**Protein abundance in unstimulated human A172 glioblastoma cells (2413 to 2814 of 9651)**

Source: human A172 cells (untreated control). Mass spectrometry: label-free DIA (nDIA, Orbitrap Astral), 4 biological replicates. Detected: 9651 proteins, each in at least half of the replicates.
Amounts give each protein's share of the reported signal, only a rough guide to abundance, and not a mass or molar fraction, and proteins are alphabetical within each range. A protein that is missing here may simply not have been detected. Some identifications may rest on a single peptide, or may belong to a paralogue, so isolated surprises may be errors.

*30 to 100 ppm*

| Gene | Protein id | Name |
| --- | --- | --- |
| AAMDC | Q9H7C9 | Mth938 domain-containing protein |
| ABI1 | Q8IZP0 | Abl interactor 1 |
| ACOT1 | Q86TX2 | Acyl-coenzyme A thioesterase 1 |
| ACP2 | P11117 | Lysosomal acid phosphatase |
| ACSF2 | Q96CM8 | Medium-chain acyl-CoA ligase ACSF2, mitochondrial |
| ACSL1 | P33121 | Long-chain-fatty-acid--CoA ligase 1 |
| ADAM17 | P78536 | Disintegrin and metalloproteinase domain-containing protein 17 |
| ADI1 | Q9BV57 | Acireductone dioxygenase |
| ADPRS | Q9NX46 | ADP-ribosylhydrolase ARH3 |
| AFG2A | Q8NB90 | ATPase family gene 2 protein homolog A |
| AGPAT3 | Q9NRZ7 | 1-acyl-sn-glycerol-3-phosphate acyltransferase gamma |
| AIDA | Q96BJ3 | Axin interactor, dorsalization-associated protein |
| AIRIM | Q9NX04 | AFG2-interacting ribosome maturation factor |
| ANAPC7 | Q9UJX3 | Anaphase-promoting complex subunit 7 |
| ANKFY1 | Q9P2R3 | Rabankyrin-5 |
| ANKRD17 | O75179 | Ankyrin repeat domain-containing protein 17 |
| ANLN | Q9NQW6 | Anillin |
| APPL1 | Q9UKG1 | DCC-interacting protein 13-alpha |
| ARL6IP1 | Q15041 | ADP-ribosylation factor-like protein 6-interacting protein 1 |
| ARMC6 | Q6NXE6 | Armadillo repeat-containing protein 6 |
| AS3MT | Q9HBK9 | Arsenite methyltransferase |
| ASH2L | Q9UBL3 | Set1/Ash2 histone methyltransferase complex subunit ASH2 |
| ATAD3B | Q5T9A4 | ATPase family AAA domain-containing protein 3B |
| ATG4B | Q9Y4P1 | Cysteine protease ATG4B |
| ATG9A | Q7Z3C6 | Autophagy-related protein 9A |
| ATP2B3 | Q16720 | Plasma membrane calcium-transporting ATPase 3 |
| ATP2B4 | P23634 | Plasma membrane calcium-transporting ATPase 4 |
| ATP6AP2 | O75787 | Renin receptor |
| ATP6V1H | Q9UI12 | V-type proton ATPase subunit H |
| BCAS2 | O75934 | Pre-mRNA-splicing factor SPF27 |
| BCAT1 | P54687 | Branched-chain-amino-acid aminotransferase, cytosolic |
| BCL10 | O95999 | B-cell lymphoma/leukemia 10 |
| BIRC6 | Q9NR09 | Dual E2 ubiquitin-conjugating enzyme/E3 ubiquitin-protein ligase BIRC6 |
| BOP1 | Q14137 | Ribosome biogenesis protein BOP1 |
| C11orf98 | E9PRG8 | Uncharacterized protein C11orf98 |
| C19orf53 | Q9UNZ5 | Leydig cell tumor 10 kDa protein homolog |
| CAV2 | P51636 | Caveolin-2 |
| CBL | P22681 | E3 ubiquitin-protein ligase CBL |
| CCDC22 | O60826 | Coiled-coil domain-containing protein 22 |
| CCDC25 | Q86WR0 | Coiled-coil domain-containing protein 25 |
| CDC123 | O75794 | Translation initiation factor eIF2 assembly protein |
| CDC27 | P30260 | Cell division cycle protein 27 homolog |
| CDC42BPA | Q5VT25 | Serine/threonine-protein kinase MRCK alpha |
| CDKN2AIP | Q9NXV6 | CDKN2A-interacting protein |
| CDS2 | O95674 | Phosphatidate cytidylyltransferase 2 |
| CENPF | P49454 | Centromere protein F |
| CHMP1A | Q9HD42 | Charged multivesicular body protein 1a |
| CHMP4A | Q9BY43 | Charged multivesicular body protein 4a |
| CHMP6 | Q96FZ7 | Charged multivesicular body protein 6 |
| CHRAC1 | Q9NRG0 | Chromatin accessibility complex protein 1 |
| CIAO2B | Q9Y3D0 | Cytosolic iron-sulfur assembly component 2B |
| CLIC3 | O95833 | Chloride intracellular channel protein 3 |
| CLIP1 | P30622 | CAP-Gly domain-containing linker protein 1 |
| CLIP2 | Q9UDT6 | CAP-Gly domain-containing linker protein 2 |
| CLPB | Q9H078 | Mitochondrial disaggregase |
| CLU | P10909 | Clusterin |
| CMSS1 | Q9BQ75 | Protein CMSS1 |
| COL6A5 | A8TX70 | Collagen alpha-5(VI) chain |
| COMMD10 | Q9Y6G5 | COMM domain-containing protein 10 |
| COMT | P21964 | Catechol O-methyltransferase |
| COPRS | Q9NQ92 | Coordinator of PRMT5 and differentiation stimulator |
| COX15 | Q7KZN9 | Heme A synthase COX15 |
| COX6A1 | P12074 | Cytochrome c oxidase subunit 6A1, mitochondrial |
| COX7A2L | O14548 | Cytochrome c oxidase subunit 7A2-like, mitochondrial |
| CPT1A | P50416 | Carnitine O-palmitoyltransferase 1, liver isoform |
| CRAT | P43155 | Carnitine O-acetyltransferase |
| CSNK1A1 | P48729 | Casein kinase I isoform alpha |
| CSNK2A2 | P19784 | Casein kinase II subunit alpha' |
| CUL1 | Q13616 | Cullin-1 |
| DCTN4 | Q9UJW0 | Dynactin subunit 4 |
| DDR2 | Q16832 | Discoidin domain-containing receptor 2 |
| DDX56 | Q9NY93 | Probable ATP-dependent RNA helicase DDX56 |
| DECR2 | Q9NUI1 | Peroxisomal 2,4-dienoyl-CoA reductase [(3E)-enoyl-CoA-producing] |
| DENND10P1 | Q6NSW5 | Putative DENN domain-containing protein 10 B |
| DENR | O43583 | Density-regulated protein |
| DERPC | P0CG12 | Decreased expression in renal and prostate cancer protein |
| DIMT1 | Q9UNQ2 | Dimethyladenosine transferase |
| DLAT | P10515 | Dihydrolipoyllysine-residue acetyltransferase component of pyruvate dehydrogenase complex, mitochondrial |
| DOCK7 | Q96N67 | Dedicator of cytokinesis protein 7 |
| DOHH | Q9BU89 | Deoxyhypusine hydroxylase |
| DRAP1 | Q14919 | Dr1-associated corepressor |
| DUSP12 | Q9UNI6 | Dual specificity protein phosphatase 12 |
| EARS2 | Q5JPH6 | Nondiscriminating glutamyl-tRNA synthetase EARS2, mitochondrial |
| ECHDC1 | Q9NTX5 | Ethylmalonyl-CoA decarboxylase |
| EIF2B2 | P49770 | Translation initiation factor eIF2B subunit beta |
| EIF2B4 | Q9UI10 | Translation initiation factor eIF2B subunit delta |
| ELP1 | O95163 | Elongator complex protein 1 |
| ELP2 | Q6IA86 | Elongator complex protein 2 |
| EMC2 | Q15006 | ER membrane protein complex subunit 2 |
| EMC3 | Q9P0I2 | ER membrane protein complex subunit 3 |
| EMILIN2 | Q9BXX0 | EMILIN-2 |
| EML3 | Q32P44 | Echinoderm microtubule-associated protein-like 3 |
| ENOPH1 | Q9UHY7 | Enolase-phosphatase E1 |
| EPS15 | P42566 | Epidermal growth factor receptor substrate 15 |
| ERBIN | Q96RT1 | Erbin |
| ERCC6L | Q2NKX8 | DNA excision repair protein ERCC-6-like |
| EXOC4 | Q96A65 | Exocyst complex component 4 |
| EXOC7 | Q9UPT5 | Exocyst complex component 7 |
| EXOC8 | Q8IYI6 | Exocyst complex component 8 |
| EXOSC3 | Q9NQT5 | Exosome complex component RRP40 |
| EXOSC4 | Q9NPD3 | Exosome complex component RRP41 |
| EXOSC8 | Q96B26 | Exosome complex component RRP43 |
| FAH | P16930 | Fumarylacetoacetase |
| FAM114A2 | Q9NRY5 | Protein FAM114A2 |
| FAM136A | Q96C01 | Protein FAM136A |
| FANCI | Q9NVI1 | Fanconi anemia group I protein |
| FARP1 | Q9Y4F1 | FERM, ARHGEF and pleckstrin domain-containing protein 1 |
| FHL2 | Q14192 | Four and a half LIM domains protein 2 |
| FIP1L1 | Q6UN15 | Pre-mRNA 3'-end-processing factor FIP1 |
| FKBP15 | Q5T1M5 | FK506-binding protein 15 |
| FKBP8 | Q14318 | Peptidyl-prolyl cis-trans isomerase FKBP8 |
| FNTB | P49356 | Protein farnesyltransferase subunit beta |
| GALM | Q96C23 | Galactose mutarotase |
| GALNT7 | Q86SF2 | N-acetylgalactosaminyltransferase 7 |
| GAR1 | Q9NY12 | H/ACA ribonucleoprotein complex subunit 1 |
| GATD1 | Q8NB37 | Glutamine amidotransferase-like class 1 domain-containing protein 1 |
| GCLM | P48507 | Glutamate--cysteine ligase regulatory subunit |
| GEMIN4 | P57678 | Gem-associated protein 4 |
| GET4 | Q7L5D6 | Golgi to ER traffic protein 4 homolog |
| GGA2 | Q9UJY4 | ADP-ribosylation factor-binding protein GGA2 |
| GIGYF2 | Q6Y7W6 | GRB10-interacting GYF protein 2 |
| GIT1 | Q9Y2X7 | ARF GTPase-activating protein GIT1 |
| GLRX5 | Q86SX6 | Glutaredoxin-related protein 5, mitochondrial |
| GNAQ | P50148 | Guanine nucleotide-binding protein G(q) subunit alpha |
| GNG5 | P63218 | Guanine nucleotide-binding protein G(I)/G(S)/G(O) subunit gamma-5 |
| GOLIM4 | O00461 | Golgi integral membrane protein 4 |
| GOLM1 | Q8NBJ4 | Golgi membrane protein 1 |
| GOLM2 | Q6P4E1 | Protein GOLM2 |
| GPAA1 | O43292 | GPI-anchor transamidase component GPAA1 |
| GPKOW | Q92917 | G-patch domain and KOW motifs-containing protein |
| GPRC5A | Q8NFJ5 | Retinoic acid-induced protein 3 |
| GSK3B | P49841 | Glycogen synthase kinase-3 beta |
| GSTM3 | P21266 | Glutathione S-transferase Mu 3 |
| GTF3A | Q92664 | Transcription factor IIIA |
| GTF3C5 | Q9Y5Q8 | General transcription factor 3C polypeptide 5 |
| GUK1 | Q16774 | Guanylate kinase |
| HARS2 | P49590 | Histidine--tRNA ligase, mitochondrial |
| HECTD4 | Q9Y4D8 | Probable E3 ubiquitin-protein ligase HECTD4 |
| HEXA | P06865 | Beta-hexosaminidase subunit alpha |
| HIGD1A | Q9Y241 | HIG1 domain family member 1A, mitochondrial |
| HSPA12A | O43301 | Heat shock 70 kDa protein 12A |
| HTRA2 | O43464 | Serine protease HTRA2, mitochondrial |
| IFIT5 | Q13325 | Interferon-induced protein with tetratricopeptide repeats 5 |
| IGBP1 | P78318 | Immunoglobulin-binding protein 1 |
| IL18 | Q14116 | Interleukin-18 |
| ILVBL | A1L0T0 | 2-hydroxyacyl-CoA lyase 2 |
| IMP4 | Q96G21 | U3 small nucleolar ribonucleoprotein protein IMP4 |
| IMPDH1 | P20839 | Inosine-5'-monophosphate dehydrogenase 1 |
| IPO8 | O15397 | Importin-8 |
| IQGAP3 | Q86VI3 | Ras GTPase-activating-like protein IQGAP3 |
| IRF2BPL | Q9H1B7 | Probable E3 ubiquitin-protein ligase IRF2BPL |
| ITGAV | P06756 | Integrin alpha-V |
| IVD | P26440 | Isovaleryl-CoA dehydrogenase, mitochondrial |
| IWS1 | Q96ST2 | Protein IWS1 homolog |
| KDM2A | Q9Y2K7 | Lysine-specific demethylase 2A |
| KIF11 | P52732 | Kinesin-like protein KIF11 |
| KIF13B | Q9NQT8 | Kinesin-like protein KIF13B |
| KIF2C | Q99661 | Kinesin-like protein KIF2C |
| KIFBP | Q96EK5 | KIF-binding protein |
| L1CAM | P32004 | Neural cell adhesion molecule L1 |
| LAMC1 | P11047 | Laminin subunit gamma-1 |
| LAMTOR3 | Q9UHA4 | Ragulator complex protein LAMTOR3 |
| LCLAT1 | Q6UWP7 | Lysocardiolipin acyltransferase 1 |
| LEMD2 | Q8NC56 | LEM domain-containing protein 2 |
| LIG3 | P49916 | DNA ligase 3 |
| LPCAT3 | Q6P1A2 | Lysophospholipid acyltransferase 5 |
| LRRFIP2 | Q9Y608 | Leucine-rich repeat flightless-interacting protein 2 |
| LUZP1 | Q86V48 | Leucine zipper protein 1 |
| LYPLA2 | O95372 | Acyl-protein thioesterase 2 |
| LZIC | Q8WZA0 | Protein LZIC |
| MACROH2A2 | Q9P0M6 | Core histone macro-H2A.2 |
| MAGT1 | Q9H0U3 | Dolichyl-diphosphooligosaccharide--protein glycosyltransferase subunit MAGT1 |
| MAN1B1 | Q9UKM7 | Endoplasmic reticulum mannosyl-oligosaccharide 1,2-alpha-mannosidase |
| MAP1S | Q66K74 | Microtubule-associated protein 1S |
| MAP3K20 | Q9NYL2 | Mitogen-activated protein kinase kinase kinase 20 |
| MAPK14 | Q16539 | Mitogen-activated protein kinase 14 |
| MAPRE3 | Q9UPY8 | Microtubule-associated protein RP/EB family member 3 |
| MB21D2 | Q8IYB1 | Nucleotidyltransferase MB21D2 |
| MCCC2 | Q9HCC0 | Methylcrotonoyl-CoA carboxylase beta chain, mitochondrial |
| MCMBP | Q9BTE3 | Mini-chromosome maintenance complex-binding protein |
| MCRIP1 | C9JLW8 | Mapk-regulated corepressor-interacting protein 1 |
| MCU | Q8NE86 | Calcium uniporter protein, mitochondrial |
| MED15 | Q96RN5 | Mediator of RNA polymerase II transcription subunit 15 |
| METTL13 | Q8N6R0 | eEF1A lysine and N-terminal methyltransferase |
| METTL5 | Q9NRN9 | rRNA N(6)-adenosine-methyltransferase METTL5 |
| MFF | Q9GZY8 | Mitochondrial fission factor |
| MFSD10 | Q14728 | Major facilitator superfamily domain-containing protein 10 |
| MLH1 | P40692 | DNA mismatch repair protein Mlh1 |
| MMUT | P22033 | Methylmalonyl-CoA mutase, mitochondrial |
| MORF4L2 | Q15014 | Mortality factor 4-like protein 2 |
| MPG | P29372 | DNA-3-methyladenine glycosylase |
| MRPL1 | Q9BYD6 | Large ribosomal subunit protein uL1m |
| MRPL10 | Q7Z7H8 | Large ribosomal subunit protein uL10m |
| MRPL15 | Q9P015 | Large ribosomal subunit protein uL15m |
| MRPL2 | Q5T653 | Large ribosomal subunit protein uL2m |
| MRPL38 | Q96DV4 | Large ribosomal subunit protein mL38 |
| MRPL39 | Q9NYK5 | Large ribosomal subunit protein mL39 |
| MRPS28 | Q9Y2Q9 | Small ribosomal subunit protein bS1m |
| MRPS9 | P82933 | Small ribosomal subunit protein uS9m |
| MSTN | O14793 | Growth/differentiation factor 8 |
| MSTO1 | Q9BUK6 | Protein misato homolog 1 |
| MT-CO1 | P00395 | Cytochrome c oxidase subunit 1 |
| MT-ND1 | P03886 | NADH-ubiquinone oxidoreductase chain 1 |
| MTA3 | Q9BTC8 | Metastasis-associated protein MTA3 |
| MTOR | P42345 | Serine/threonine-protein kinase mTOR |
| MYO6 | Q9UM54 | Unconventional myosin-VI |
| NDC80 | O14777 | Kinetochore protein NDC80 homolog |
| NDUFA12 | Q9UI09 | NADH dehydrogenase [ubiquinone] 1 alpha subcomplex subunit 12 |
| NDUFAF4 | Q9P032 | NADH dehydrogenase [ubiquinone] 1 alpha subcomplex assembly factor 4 |
| NDUFB2 | O95178 | NADH dehydrogenase [ubiquinone] 1 beta subcomplex subunit 2, mitochondrial |
| NDUFB6 | O95139 | NADH dehydrogenase [ubiquinone] 1 beta subcomplex subunit 6 |
| NDUFV1 | P49821 | NADH dehydrogenase [ubiquinone] flavoprotein 1, mitochondrial |
| NEDD4L | Q96PU5 | E3 ubiquitin-protein ligase NEDD4-like |
| NELFA | Q9H3P2 | Negative elongation factor A |
| NELFCD | Q8IXH7 | Negative elongation factor C/D |
| NFYC | Q13952 | Nuclear transcription factor Y subunit gamma |
| NHERF2 | Q15599 | Na(+)/H(+) exchange regulatory cofactor NHE-RF2 |
| NHLRC2 | Q8NBF2 | NHL repeat-containing protein 2 |
| NIF3L1 | Q9GZT8 | NIF3-like protein 1 |
| NOP14 | P78316 | Nucleolar protein 14 |
| NOSIP | Q9Y314 | Nitric oxide synthase-interacting protein |
| NPTN | Q9Y639 | Neuroplastin |
| NRM | Q8IXM6 | Nurim |
| NUB1 | Q9Y5A7 | NEDD8 ultimate buster 1 |
| NUBP1 | P53384 | Cytosolic Fe-S cluster assembly factor NUBP1 |
| NUDCD1 | Q96RS6 | NudC domain-containing protein 1 |
| NUDCD3 | Q8IVD9 | NudC domain-containing protein 3 |
| NUF2 | Q9BZD4 | Kinetochore protein Nuf2 |
| NUP188 | Q5SRE5 | Nucleoporin NUP188 |
| NUP210 | Q8TEM1 | Nuclear pore membrane glycoprotein 210 |
| NUP35 | Q8NFH5 | Nucleoporin NUP35 |
| NUP50 | Q9UKX7 | Nuclear pore complex protein Nup50 |
| NXF1 | Q9UBU9 | Nuclear RNA export factor 1 |
| OSBPL11 | Q9BXB4 | Oxysterol-binding protein-related protein 11 |
| PAF1 | Q8N7H5 | RNA polymerase II-associated factor 1 homolog |
| PALS2 | Q9NZW5 | Protein PALS2 |
| PAPOLA | P51003 | Poly(A) polymerase alpha |
| PARN | O95453 | Poly(A)-specific ribonuclease PARN |
| PAXX | Q9BUH6 | Protein PAXX |
| PCYT1A | P49585 | Choline-phosphate cytidylyltransferase A |
| PDCD11 | Q14690 | Protein RRP5 homolog |
| PDCL | Q13371 | Phosducin-like protein |
| PDGFRB | P09619 | Platelet-derived growth factor receptor beta |
| PDS5B | Q9NTI5 | Sister chromatid cohesion protein PDS5 homolog B |
| PEF1 | Q9UBV8 | Peflin |
| PGGT1B | P53609 | Geranylgeranyl transferase type-1 subunit beta |
| PGM2 | Q96G03 | Phosphopentomutase |
| PHF6 | Q8IWS0 | PHD finger protein 6 |
| PIK3C2A | O00443 | Phosphatidylinositol 4-phosphate 3-kinase C2 domain-containing subunit alpha |
| PIR | O00625 | Pirin |
| PLCD3 | Q8N3E9 | 1-phosphatidylinositol 4,5-bisphosphate phosphodiesterase delta-3 |
| PLPBP | O94903 | Pyridoxal phosphate homeostasis protein |
| PLXNB2 | O15031 | Plexin-B2 |
| PNPLA6 | Q8IY17 | Patatin-like phospholipase domain-containing protein 6 |
| POGLUT3 | Q7Z4H8 | Protein O-glucosyltransferase 3 |
| POLR1C | O15160 | DNA-directed RNA polymerases I and III subunit RPAC1 |
| POLR2A | P24928 | DNA-directed RNA polymerase II subunit RPB1 |
| POLR2C | P19387 | DNA-directed RNA polymerase II subunit RPB3 |
| POLR2J2 | Q9GZM3 | DNA-directed RNA polymerase II subunit RPB11-b1 |
| POP1 | Q99575 | Ribonucleases P/MRP protein subunit POP1 |
| PPIC | P45877 | Peptidyl-prolyl cis-trans isomerase C |
| PPIF | P30405 | Peptidyl-prolyl cis-trans isomerase F, mitochondrial |
| PPIL4 | Q8WUA2 | Peptidyl-prolyl cis-trans isomerase-like 4 |
| PPM1B | O75688 | Protein phosphatase 1B |
| PPM1F | P49593 | Protein phosphatase 1F |
| PPP1R11 | O60927 | E3 ubiquitin-protein ligase PPP1R11 |
| PPP4C | P60510 | Serine/threonine-protein phosphatase 4 catalytic subunit |
| PPP6R3 | Q5H9R7 | Serine/threonine-protein phosphatase 6 regulatory subunit 3 |
| PRCP | P42785 | Lysosomal Pro-X carboxypeptidase |
| PREP | P48147 | Prolyl endopeptidase |
| PRPF38B | Q5VTL8 | Pre-mRNA-splicing factor 38B |
| PRPSAP2 | O60256 | Phosphoribosyl pyrophosphate synthase-associated protein 2 |
| PRXL2A | Q9BRX8 | Peroxiredoxin-like 2A |
| PSMD10 | O75832 | 26S proteasome non-ATPase regulatory subunit 10 |
| PSME3IP1 | Q9GZU8 | PSME3-interacting protein |
| PTGFRN | Q9P2B2 | Prostaglandin F2 receptor negative regulator |
| PTK2 | Q05397 | Focal adhesion kinase 1 |
| PTPN23 | Q9H3S7 | Tyrosine-protein phosphatase non-receptor type 23 |
| PTRH2 | Q9Y3E5 | Peptidyl-tRNA hydrolase 2, mitochondrial |
| PURB | Q96QR8 | Transcriptional regulator protein Pur-beta |
| RAB13 | P51153 | Ras-related protein Rab-13 |
| RAB22A | Q9UL26 | Ras-related protein Rab-22A |
| RABGAP1 | Q9Y3P9 | Rab GTPase-activating protein 1 |
| RABGGTB | P53611 | Geranylgeranyl transferase type-2 subunit beta |
| RB1 | P06400 | Retinoblastoma-associated protein |
| RBBP5 | Q15291 | Retinoblastoma-binding protein 5 |
| RBM22 | Q9NW64 | Pre-mRNA-splicing factor RBM22 |
| RBM27 | Q9P2N5 | RNA-binding protein 27 |
| RER1 | O15258 | Protein RER1 |
| RETSAT | Q6NUM9 | All-trans-retinol 13,14-reductase |
| RFC1 | P35251 | Replication factor C subunit 1 |
| RGS10 | O43665 | Regulator of G-protein signaling 10 |
| RHOT1 | Q8IXI2 | Mitochondrial Rho GTPase 1 |
| RHOT2 | Q8IXI1 | Mitochondrial Rho GTPase 2 |
| RMDN3 | Q96TC7 | Regulator of microtubule dynamics protein 3 |
| RMND1 | Q9NWS8 | Required for meiotic nuclear division protein 1 homolog |
| RNF213 | Q63HN8 | E3 ubiquitin-protein ligase RNF213 |
| ROCK1 | Q13464 | Rho-associated protein kinase 1 |
| RPA2 | P15927 | Replication protein A 32 kDa subunit |
| RPAP3 | Q9H6T3 | RNA polymerase II-associated protein 3 |
| RPS6KA3 | P51812 | Ribosomal protein S6 kinase alpha-3 |
| RRAS2 | P62070 | Ras-related protein R-Ras2 |
| RRP15 | Q9Y3B9 | RRP15-like protein |
| RTCA | O00442 | RNA 3'-terminal phosphate cyclase |
| RWDD4 | Q6NW29 | RWD domain-containing protein 4 |
| SAMHD1 | Q9Y3Z3 | Deoxynucleoside triphosphate triphosphohydrolase SAMHD1 |
| SCFD1 | Q8WVM8 | Sec1 family domain-containing protein 1 |
| SCOC | Q9UIL1 | Short coiled-coil protein |
| SCPEP1 | Q9HB40 | Retinoid-inducible serine carboxypeptidase |
| SCYL1 | Q96KG9 | N-terminal kinase-like protein |
| SDF4 | Q9BRK5 | 45 kDa calcium-binding protein |
| SEC24A | O95486 | Protein transport protein Sec24A |
| SEC24B | O95487 | Protein transport protein Sec24B |
| SEC63 | Q9UGP8 | Translocation protein SEC63 homolog |
| SEH1L | Q96EE3 | Nucleoporin SEH1 |
| SERPINB8 | P50452 | Serpin B8 |
| SGTB | Q96EQ0 | Small glutamine-rich tetratricopeptide repeat-containing protein beta |
| SH2D4A | Q9H788 | SH2 domain-containing protein 4A |
| SH3PXD2B | A1X283 | SH3 and PX domain-containing protein 2B |
| SHPK | Q9UHJ6 | Sedoheptulokinase |
| SKIC2 | Q15477 | Superkiller complex protein 2 |
| SLC25A12 | O75746 | Electrogenic aspartate/glutamate antiporter SLC25A12, mitochondrial |
| SLC25A4 | P12235 | ADP/ATP translocase 1 |
| SLC30A7 | Q8NEW0 | Zinc transporter 7 |
| SLC36A1 | Q7Z2H8 | Proton-coupled amino acid transporter 1 |
| SLC39A14 | Q15043 | Metal cation symporter ZIP14 |
| SMAD9 | O15198 | Mothers against decapentaplegic homolog 9 |
| SMAP1 | Q8IYB5 | Stromal membrane-associated protein 1 |
| SMARCA1 | P28370 | SWI/SNF-related matrix-associated actin-dependent regulator of chromatin subfamily A member 1 |
| SNAP29 | O95721 | Synaptosomal-associated protein 29 |
| SNAP91 | O60641 | Clathrin coat assembly protein AP180 |
| SNTB2 | Q13425 | Beta-2-syntrophin |
| SNX12 | Q9UMY4 | Sorting nexin-12 |
| SNX8 | Q9Y5X2 | Sorting nexin-8 |
| SP100 | P23497 | Nuclear autoantigen Sp-100 |
| SPAG5 | Q96R06 | Sperm-associated antigen 5 |
| SPAG7 | O75391 | Sperm-associated antigen 7 |
| SPIN1 | Q9Y657 | Spindlin-1 |
| SPOUT1 | Q5T280 | 28S rRNA (uridine-N(3))-methyltransferase |
| SPRYD7 | Q5W111 | SPRY domain-containing protein 7 |
| SPTLC2 | O15270 | Serine palmitoyltransferase 2 |
| STK25 | O00506 | Serine/threonine-protein kinase 25 |
| STX12 | Q86Y82 | Syntaxin-12 |
| STXBP3 | O00186 | Syntaxin-binding protein 3 |
| SUGP2 | Q8IX01 | SURP and G-patch domain-containing protein 2 |
| SUN2 | Q9UH99 | SUN domain-containing protein 2 |
| SUPT6H | Q7KZ85 | Transcription elongation factor SPT6 |
| TBK1 | Q9UHD2 | Serine/threonine-protein kinase TBK1 |
| TBL2 | Q9Y4P3 | Transducin beta-like protein 2 |
| THOC2 | Q8NI27 | THO complex subunit 2 |
| THOC6 | Q86W42 | THO complex subunit 6 |
| THUMPD3 | Q9BV44 | tRNA (guanine(6)-N(2))-methyltransferase THUMP3 |
| TIMM23 | O14925 | Mitochondrial import inner membrane translocase subunit Tim23 |
| TKFC | Q3LXA3 | Triokinase/FMN cyclase |
| TMEM165 | Q9HC07 | Putative divalent cation/proton antiporter TMEM165 |
| TMEM263 | Q8WUH6 | Transmembrane protein 263 |
| TMTC3 | Q6ZXV5 | Protein O-mannosyl-transferase TMTC3 |
| TNPO3 | Q9Y5L0 | Transportin-3 |
| TOLLIP | Q9H0E2 | Toll-interacting protein |
| TOM1L2 | Q6ZVM7 | TOM1-like protein 2 |
| TOMM22 | Q9NS69 | Mitochondrial import receptor subunit TOM22 homolog |
| TP53BP2 | Q13625 | Apoptosis-stimulating of p53 protein 2 |
| TRIAP1 | O43715 | TP53-regulated inhibitor of apoptosis 1 |
| TRIP10 | Q15642 | Cdc42-interacting protein 4 |
| TRIP11 | Q15643 | Thyroid receptor-interacting protein 11 |
| TRMT1 | Q9NXH9 | tRNA (guanine(26)-N(2))-dimethyltransferase |
| TSPO | P30536 | Translocator protein |
| TUBGCP2 | Q9BSJ2 | Gamma-tubulin complex component 2 |
| TXLNA | P40222 | Alpha-taxilin |
| UBE2E1 | P51965 | Ubiquitin-conjugating enzyme E2 E1 |
| UBE2Z | Q9H832 | Ubiquitin-conjugating enzyme E2 Z |
| UBE3A | Q05086 | Ubiquitin-protein ligase E3A |
| UBXN7 | O94888 | UBX domain-containing protein 7 |
| UNC119B | A6NIH7 | Protein unc-119 homolog B |
| USP4 | Q13107 | Ubiquitin carboxyl-terminal hydrolase 4 |
| USP8 | P40818 | Ubiquitin carboxyl-terminal hydrolase 8 |
| UTP14A | Q9BVJ6 | U3 small nucleolar RNA-associated protein 14 homolog A |
| UTP15 | Q8TED0 | U3 small nucleolar RNA-associated protein 15 homolog |
| UTP18 | Q9Y5J1 | U3 small nucleolar RNA-associated protein 18 homolog |
| UTP20 | O75691 | Small subunit processome component 20 homolog |
| UTRN | P46939 | Utrophin |
| VAC14 | Q08AM6 | Protein VAC14 homolog |
| VASP | P50552 | Vasodilator-stimulated phosphoprotein |
| VPS28 | Q9UK41 | Vacuolar protein sorting-associated protein 28 homolog |
| VRK1 | Q99986 | Serine/threonine-protein kinase VRK1 |
| WASL | O00401 | Actin nucleation-promoting factor WASL |
| WDFY1 | Q8IWB7 | WD repeat and FYVE domain-containing protein 1 |
| WDR26 | Q9H7D7 | WD repeat-containing protein 26 |
| WDR36 | Q8NI36 | WD repeat-containing protein 36 |
| WDR82 | Q6UXN9 | WD repeat-containing protein 82 |
| WFS1 | O76024 | Wolframin |
| WIPF1 | O43516 | WAS/WASL-interacting protein family member 1 |
| YARS2 | Q9Y2Z4 | Tyrosine--tRNA ligase, mitochondrial |
| YIF1B | Q5BJH7 | Protein YIF1B |
| YIPF4 | Q9BSR8 | Protein YIPF4 |
| YIPF5 | Q969M3 | Protein YIPF5 |
| YLPM1 | P49750 | YLP motif-containing protein 1 |
| YME1L1 | Q96TA2 | ATP-dependent zinc metalloprotease YME1L1 |
| ZC3H14 | Q6PJT7 | Zinc finger CCCH domain-containing protein 14 |
| ZCCHC3 | Q9NUD5 | Zinc finger CCHC domain-containing protein 3 |
| ZNF326 | Q5BKZ1 | DBIRD complex subunit ZNF326 |
| ZNRD2 | O60232 | Protein ZNRD2 |